## OGFOD3, 2-oxoglutarate and iron dependent oxygenase domain containing 3, Sus scrofa

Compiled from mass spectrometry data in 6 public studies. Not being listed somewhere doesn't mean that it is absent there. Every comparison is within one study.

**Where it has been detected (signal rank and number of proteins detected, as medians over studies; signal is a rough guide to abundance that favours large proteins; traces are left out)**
pancreas; rank 2200 of 6500 (2 studies)
granulosa cells; rank 2600 of 4300 (1 study)
anterior pituitary cells; rank 3300 of 6400 (1 study)
pancreatic ductal organoids; rank 4000 of 8300 (1 study)
liver; rank 3800 of 5600 (1 study)